**Zea mays CCP1 – Cysteine proteinase 1**

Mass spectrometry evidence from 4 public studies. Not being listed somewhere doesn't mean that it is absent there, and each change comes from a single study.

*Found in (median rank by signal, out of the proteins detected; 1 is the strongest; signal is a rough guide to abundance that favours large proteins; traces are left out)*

- root  no. 240 of 1600 (2 studies, 100 to 380)
- root (Zea mays with Herbaspirillum seropedicae)  no. 450 of 1000 (1 study)

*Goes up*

- drought (10 days) vs well-watered, in inbred B73 — RuBisCO-depleted leaf extracts of maize inbred B73 — 1.7x (n=3)